# SEPHS3 (selenide, water dikinase) in Gallus gallus

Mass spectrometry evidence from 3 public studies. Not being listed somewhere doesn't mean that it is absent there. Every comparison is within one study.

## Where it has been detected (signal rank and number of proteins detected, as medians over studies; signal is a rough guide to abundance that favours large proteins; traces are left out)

* liver: rank 850 of 5300 (1 study)
* brain: rank 1500 of 6300 (1 study)
* DT40 cells: rank 2900 of 4100 (1 study)